# Drosophila melanogaster RNaseX25 Ribonuclease X25 [Q9VSC3]

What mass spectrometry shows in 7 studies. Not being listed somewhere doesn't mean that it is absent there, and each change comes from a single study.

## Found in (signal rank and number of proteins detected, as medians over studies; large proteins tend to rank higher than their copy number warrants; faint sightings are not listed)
- whole body [no. 2300 of 4900 (2 studies, 2200 to 2500)]
- head [no. 2600 of 5300 (3 studies, 2600 to 3800)]
- prepupa [no. 3600 of 6900 (1 study)]
- S2R+ cells [no. 2900 of 4200 (1 study)]

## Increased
- +2 h RPF vs 0 h RPF [midguts of w1118 Drosophila melanogaster animals]: 1.8× (n=4)

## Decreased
- Fl(2)d knockdown vs lacZ control knockdown [Drosophila S2R+ cells]: 1.6× (n=4)